## Homo sapiens SOX21 (Transcription factor SOX-21)

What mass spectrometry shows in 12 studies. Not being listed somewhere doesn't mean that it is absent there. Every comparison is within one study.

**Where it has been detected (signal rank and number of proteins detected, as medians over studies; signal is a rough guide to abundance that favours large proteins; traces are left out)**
  neural progenitor cells  #2200 of 7500 (2 studies, 1300 to 3100)
  trophectoderm-like cells  #4000 of 8600 (1 study)
  induced pluripotent stem cells  #3900 of 8100 (3 studies, 3200 to 6600)
  embryoid bodies  #6200 of 9000 (1 study)
  head and neck squamous cell carcinoma tumor  #6400 of 9200 (1 study)

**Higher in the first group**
  embryoid body differentiation vs undifferentiated stem cells [embryoid bodies differentiated from human H9 embryonic stem cells vs human H9 embryonic stem cells]: 1.4× (n=3)
  squamous cell carcinoma vs adenocarcinoma [early-stage non-small cell lung cancer tumours]: 1.7× (n=32)
  day 3 vs day 0 of neuronal induction, 2D culture [human ReNcell neural stem cells differentiated into neurons]: 1.4× (n=2)

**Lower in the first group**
  chronic heat stress 39 °C for 1 day vs 37 °C, Hsp90α knockout [human HEK293T cells]: 2.3× (n=3)
  chronic heat stress 39 °C for 4 days vs 37 °C, Hsp90α knockout [human HEK293T cells]: 3.4× (n=3)
  chronic heat stress 39 °C for 4 days vs 37 °C, Hsp90β knockout [human HEK293T cells]: 2.1× (n=3)
  Ngn2-induced neurons (18 days) vs hiPSCs [human hiPSC-derived Ngn2-induced neurons vs human hiPSCs]: 6.6× (n=2)
  day 18 vs day 0 of neuronal induction, 2D culture [human ReNcell neural stem cells differentiated into neurons]: 1.4× (n=2)
  day 18 vs day 0 of neuronal induction, 3D culture [human ReNcell neural stem cells differentiated into neurons]: 1.7× (n=2)
  2% DMSO vs N2B27 medium without DMSO [human naive pluripotent stem cells differentiated in 2D culture toward trophectoderm]: 1.6×
  temozolomide for 6 days vs untreated [human U251 glioblastoma cells under continuous temozolomide treatment]: 2× (n=5)
  temozolomide for 10 days vs untreated [human U251 glioblastoma cells under continuous temozolomide treatment]: 2.2× (n=5)
  temozolomide for 21 days vs untreated [human U251 glioblastoma cells under continuous temozolomide treatment]: 1.9× (n=5)